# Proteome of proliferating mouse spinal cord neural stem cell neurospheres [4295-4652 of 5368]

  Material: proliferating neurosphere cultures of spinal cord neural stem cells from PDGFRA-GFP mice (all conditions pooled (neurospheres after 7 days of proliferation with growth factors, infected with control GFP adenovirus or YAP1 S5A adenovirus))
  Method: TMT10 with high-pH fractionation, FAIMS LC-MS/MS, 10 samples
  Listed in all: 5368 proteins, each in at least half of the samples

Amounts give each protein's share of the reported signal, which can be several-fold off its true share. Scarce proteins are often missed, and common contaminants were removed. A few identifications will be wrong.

| rank | gene | abundance (ppm) |
| --- | --- | --- |
| 4295 | Stn1 | 18 |
| 4296 | Nol8 | 18 |
| 4297 | Actbl2 | 17 |
| 4298 | Lclat1 | 17 |
| 4299 | Rab34 | 17 |
| 4300 | Itsn2 | 17 |
| 4301 | Tgm2 | 17 |
| 4302 | Tbc1d12 | 17 |
| 4303 | Sgpp1 | 17 |
| 4304 | Retreg2 | 17 |
| 4305 | Zswim8 | 17 |
| 4306 | Dr1 | 17 |
| 4307 | Rab39b | 17 |
| 4308 | Cd44 | 17 |
| 4309 | Nol6 | 17 |
| 4310 | Chuk | 17 |
| 4311 | Hectd4 | 17 |
| 4312 | Fam114a2 | 17 |
| 4313 | Aldh3a2 | 17 |
| 4314 | Haus6 | 17 |
| 4315 | Tom1 | 17 |
| 4316 | Cbx6 | 17 |
| 4317 | Dctn3 | 17 |
| 4318 | Erlec1 | 17 |
| 4319 | Prox1 | 17 |
| 4320 | Stat5b/Stat5a | 17 |
| 4321 | Sema3e | 17 |
| 4322 | Mrpl38 | 17 |
| 4323 | Ppif | 17 |
| 4324 | Sumf1 | 17 |
| 4325 | Cyfip2 | 17 |
| 4326 | Cnot8 | 17 |
| 4327 | Stk39 | 17 |
| 4328 | Snx8 | 17 |
| 4329 | Med8 | 17 |
| 4330 | Selenbp2/Selenbp1 | 17 |
| 4331 | Grk2 | 17 |
| 4332 | Arid4b | 17 |
| 4333 | Vldlr | 17 |
| 4334 | Akap11 | 17 |
| 4335 | Eya3 | 17 |
| 4336 | Srcap | 17 |
| 4337 | Brd7 | 17 |
| 4338 | Pfkfb2 | 17 |
| 4339 | Paxbp1 | 17 |
| 4340 | Sox5 | 17 |
| 4341 | Dyrk1a | 17 |
| 4342 | Znf330 | 17 |
| 4343 | Rbm15b | 17 |
| 4344 | Arl14ep | 17 |
| 4345 | Sco1 | 17 |
| 4346 | Taok3 | 17 |
| 4347 | Slc35f6 | 17 |
| 4348 | Dhps | 17 |
| 4349 | Bex1 | 17 |
| 4350 | Zhx2 | 17 |
| 4351 | Wdr55 | 16 |
| 4352 | Colgalt2 | 16 |
| 4353 | Pdpr | 16 |
| 4354 | Lmbrd2 | 16 |
| 4355 | Stam2 | 16 |
| 4356 | Chpf2 | 16 |
| 4357 | Csrp2 | 16 |
| 4358 | Ttl | 16 |
| 4359 | Lpin1 | 16 |
| 4360 | Exoc6b | 16 |
| 4361 | Sigmar1 | 16 |
| 4362 | Mpc2 | 16 |
| 4363 | Max | 16 |
| 4364 | Tm9sf1 | 16 |
| 4365 | Calcoco1 | 16 |
| 4366 | Blvrb | 16 |
| 4367 | Lemd2 | 16 |
| 4368 | Ap4e1 | 16 |
| 4369 | P3h4 | 16 |
| 4370 | Bet1l | 16 |
| 4371 | Atp6ap1 | 16 |
| 4372 | Kank2 | 16 |
| 4373 | Sypl1 | 16 |
| 4374 | Pdlim7 | 16 |
| 4375 | Armt1 | 16 |
| 4376 | Arsk | 16 |
| 4377 | Vps26c | 16 |
| 4378 | Rnf114 | 16 |
| 4379 | Ntn1 | 16 |
| 4380 | Ptdss2 | 16 |
| 4381 | Pikfyve | 16 |
| 4382 | Nmt2 | 16 |
| 4383 | Ptprf | 16 |
| 4384 | Rcc1l | 16 |
| 4385 | Znf740 | 16 |
| 4386 | Lmbrd1 | 16 |
| 4387 | Camk2d | 16 |
| 4388 | Pdrg1 | 16 |
| 4389 | Babam1 | 16 |
| 4390 | Arnt | 16 |
| 4391 | Dgat1 | 16 |
| 4392 | Uqcc2 | 16 |
| 4393 | Tipin | 16 |
| 4394 | Ints2 | 15 |
| 4395 | Dnajc5 | 15 |
| 4396 | Ppp1r12c | 15 |
| 4397 | Chst14 | 15 |
| 4398 | Arfgef2 | 15 |
| 4399 | Osbpl10 | 15 |
| 4400 | Fam234a | 15 |
| 4401 | Tnfrsf10b | 15 |
| 4402 | Gpx7 | 15 |
| 4403 | Ttc17 | 15 |
| 4404 | Polr2d | 15 |
| 4405 | Nrxn2 | 15 |
| 4406 | Myo9b | 15 |
| 4407 | Tpd52 | 15 |
| 4408 | Pi4k2a | 15 |
| 4409 | Foxred1 | 15 |
| 4410 | Myo19 | 15 |
| 4411 | Amfr | 15 |
| 4412 | St7 | 15 |
| 4413 | Bcl2l1 | 15 |
| 4414 | Siae | 15 |
| 4415 | Snx17 | 15 |
| 4416 | Dnajc17 | 15 |
| 4417 | Smad2/Smad3 | 15 |
| 4418 | Psrc1 | 15 |
| 4419 | Tomm22 | 15 |
| 4420 | Mgat1 | 15 |
| 4421 | Odc1 | 15 |
| 4422 | LRWD1 | 15 |
| 4423 | Zmym3 | 15 |
| 4424 | P3h2 | 15 |
| 4425 | Qser1 | 15 |
| 4426 | Gab2 | 15 |
| 4427 | Chmp7 | 15 |
| 4428 | Uri1 | 15 |
| 4429 | Nt5c3a | 15 |
| 4430 | Pex5 | 15 |
| 4431 | Ascc2 | 15 |
| 4432 | Ubap1 | 15 |
| 4433 | Rnaseh2c | 15 |
| 4434 | Evl | 15 |
| 4435 | Lrrc57 | 15 |
| 4436 | Il1rap | 15 |
| 4437 | Kdm5c | 15 |
| 4438 | Gpn1 | 15 |
| 4439 | Zmat3 | 15 |
| 4440 | Nsmaf | 15 |
| 4441 | Samtor | 15 |
| 4442 | Ctu1 | 15 |
| 4443 | Naa40 | 15 |
| 4444 | Degs1 | 15 |
| 4445 | Ccnyl1 | 15 |
| 4446 | Gcc1 | 15 |
| 4447 | Spg21 | 15 |
| 4448 | Zeb2 | 15 |
| 4449 | Tacc2 | 15 |
| 4450 | Psmg3 | 15 |
| 4451 | Gria3 | 15 |
| 4452 | Hdac7 | 15 |
| 4453 | Sbf1 | 14 |
| 4454 | Armcx2 | 14 |
| 4455 | Amdhd2 | 14 |
| 4456 | Guf1 | 14 |
| 4457 | Tada1 | 14 |
| 4458 | Sfswap | 14 |
| 4459 | Itga9 | 14 |
| 4460 | Mapkap1 | 14 |
| 4461 | Lactb | 14 |
| 4462 | Plekha7 | 14 |
| 4463 | Notch1 | 14 |
| 4464 | Ctdspl2 | 14 |
| 4465 | Pef1 | 14 |
| 4466 | Chpf | 14 |
| 4467 | Antxr2 | 14 |
| 4468 | Kti12 | 14 |
| 4469 | Syde1 | 14 |
| 4470 | Flrt3 | 14 |
| 4471 | Cntn1 | 14 |
| 4472 | Tacc1 | 14 |
| 4473 | Tdrd3 | 14 |
| 4474 | Haus7 | 14 |
| 4475 | Urm1 | 14 |
| 4476 | Pycr1 | 14 |
| 4477 | Clasrp | 14 |
| 4478 | Fancd2 | 14 |
| 4479 | Tmem115 | 14 |
| 4480 | Stx6 | 14 |
| 4481 | Chd2 | 14 |
| 4482 | Utp15 | 14 |
| 4483 | Fbxl18 | 14 |
| 4484 | Mtrfr | 14 |
| 4485 | Mtmr6 | 14 |
| 4486 | Sash1 | 14 |
| 4487 | Setd1a | 14 |
| 4488 | Mrps21 | 14 |
| 4489 | Taf12 | 14 |
| 4490 | Mycbp2 | 14 |
| 4491 | Polr1d | 14 |
| 4492 | Parg | 14 |
| 4493 | Pomt2 | 14 |
| 4494 | Pmm1 | 14 |
| 4495 | Pdp2 | 14 |
| 4496 | Fam234b | 14 |
| 4497 | Ckap2l | 14 |
| 4498 | Fndc3a | 14 |
| 4499 | Nop10 | 14 |
| 4500 | Vps18 | 14 |
| 4501 | Rfx1 | 14 |
| 4502 | Mtmr12 | 14 |
| 4503 | Slc22a23 | 14 |
| 4504 | Spout1 | 14 |
| 4505 | Brf1 | 14 |
| 4506 | Hdac8 | 14 |
| 4507 | Mtm1 | 14 |
| 4508 | Tnfaip3 | 14 |
| 4509 | Fkbp14 | 14 |
| 4510 | Ccnl1 | 13 |
| 4511 | Mien1 | 13 |
| 4512 | Med14 | 13 |
| 4513 | Phaf1 | 13 |
| 4514 | Fbn2 | 13 |
| 4515 | Vma12 | 13 |
| 4516 | Mxra8 | 13 |
| 4517 | Arvcf | 13 |
| 4518 | Cnot7 | 13 |
| 4519 | Znf462 | 13 |
| 4520 | Cmc2 | 13 |
| 4521 | Hif1an | 13 |
| 4522 | Coq5 | 13 |
| 4523 | Tmt1a | 13 |
| 4524 | Marchf5 | 13 |
| 4525 | Katna1 | 13 |
| 4526 | Polr3b | 13 |
| 4527 | Znrf2 | 13 |
| 4528 | Ocrl | 13 |
| 4529 | Pla2g6 | 13 |
| 4530 | Ppp3cb | 13 |
| 4531 | Gla | 13 |
| 4532 | Nde1 | 13 |
| 4533 | Arnt2 | 13 |
| 4534 | Ccdc50 | 13 |
| 4535 | Kbtbd2 | 13 |
| 4536 | Fitm2 | 13 |
| 4537 | Slc22a17 | 13 |
| 4538 | Gatd1 | 13 |
| 4539 | Slc35e1 | 13 |
| 4540 | Urb1 | 13 |
| 4541 | Tgs1 | 13 |
| 4542 | Coq2 | 13 |
| 4543 | Slc25a23 | 13 |
| 4544 | B3galt6 | 13 |
| 4545 | Haus4 | 13 |
| 4546 | Dctn5 | 13 |
| 4547 | Rnf25 | 13 |
| 4548 | Ripor1 | 13 |
| 4549 | Uhrf2 | 13 |
| 4550 | Iap | 13 |
| 4551 | Mrps6 | 13 |
| 4552 | Ptgfrn | 13 |
| 4553 | Mid1ip1 | 13 |
| 4554 | Afg3l1 | 13 |
| 4555 | Gnai1 | 13 |
| 4556 | Prss23 | 13 |
| 4557 | Akt1s1 | 13 |
| 4558 | Gas1 | 13 |
| 4559 | Kcnab2 | 13 |
| 4560 | Thoc7 | 13 |
| 4561 | Ttyh3 | 13 |
| 4562 | Zcchc9 | 13 |
| 4563 | Spin1 | 13 |
| 4564 | Lamtor1 | 13 |
| 4565 | Epb41l1 | 13 |
| 4566 | Cdkn1b | 13 |
| 4567 | Bard1 | 13 |
| 4568 | Arhgap42 | 13 |
| 4569 | Selenon | 13 |
| 4570 | Zdhhc13 | 13 |
| 4571 | Tubgcp4 | 13 |
| 4572 | Il6st | 13 |
| 4573 | Arhgap31 | 13 |
| 4574 | Lsm4 | 13 |
| 4575 | Ndufs5 | 13 |
| 4576 | Kif23 | 13 |
| 4577 | Phlpp1 | 13 |
| 4578 | Znf512b | 13 |
| 4579 | Lrp2 | 12 |
| 4580 | Dpp8 | 12 |
| 4581 | Pih1d1 | 12 |
| 4582 | Crcp | 12 |
| 4583 | Znf687 | 12 |
| 4584 | Ccdc97 | 12 |
| 4585 | Wdr73 | 12 |
| 4586 | Eif2s3y | 12 |
| 4587 | Slc25a24 | 12 |
| 4588 | Trim2 | 12 |
| 4589 | Tp53bp2 | 12 |
| 4590 | Kif1c | 12 |
| 4591 | Baz2a | 12 |
| 4592 | Timm8a1/Timm8a2 | 12 |
| 4593 | Pomp | 12 |
| 4594 | Pgs1 | 12 |
| 4595 | Slc25a13 | 12 |
| 4596 | Golga1 | 12 |
| 4597 | Derpc | 12 |
| 4598 | Mphosph6 | 12 |
| 4599 | Atg2a | 12 |
| 4600 | Trim56 | 12 |
| 4601 | Shprh | 12 |
| 4602 | Chkb | 12 |
| 4603 | Rmnd5a | 12 |
| 4604 | Sh3bp1 | 12 |
| 4605 | Tmem237 | 12 |
| 4606 | Cant1 | 12 |
| 4607 | Daxx | 12 |
| 4608 | Ptprg | 12 |
| 4609 | Dctd | 12 |
| 4610 | Fam136a | 12 |
| 4611 | Mgmt | 12 |
| 4612 | Kiaa1671 | 12 |
| 4613 | Plekhg5 | 12 |
| 4614 | Enpp4/Enpp7 | 12 |
| 4615 | Ddhd2 | 12 |
| 4616 | Znf280d | 12 |
| 4617 | Abhd12 | 12 |
| 4618 | Kif7 | 12 |
| 4619 | Tagln3 | 12 |
| 4620 | Mtmr1 | 12 |
| 4621 | Znf771 | 12 |
| 4622 | Pbx1 | 12 |
| 4623 | Itm2b | 12 |
| 4624 | Fbxo38 | 12 |
| 4625 | Txnrd2 | 11 |
| 4626 | D8Ertd738e | 11 |
| 4627 | Pik3ca | 11 |
| 4628 | Usp45 | 11 |
| 4629 | Ccdc90b | 11 |
| 4630 | Zfp266 | 11 |
| 4631 | Kank4 | 11 |
| 4632 | Otulin | 11 |
| 4633 | Vta1 | 11 |
| 4634 | Q80WR5 | 11 |
| 4635 | Riox2 | 11 |
| 4636 | Extl3 | 11 |
| 4637 | Noa1 | 11 |
| 4638 | Sntb2 | 11 |
| 4639 | Vps28 | 11 |
| 4640 | Ftsj1 | 11 |
| 4641 | Nr2f2/Nr2f1 | 11 |
| 4642 | Atpaf2 | 11 |
| 4643 | Cbr4 | 11 |
| 4644 | Chek1 | 11 |
| 4645 | Itgb8 | 11 |
| 4646 | Zfp37 | 11 |
| 4647 | Sarm1 | 11 |
| 4648 | Nfyc | 11 |
| 4649 | Arl6ip4 | 11 |
| 4650 | Agpat4 | 11 |
| 4651 | Tbcc | 11 |
| 4652 | Znf593 | 11 |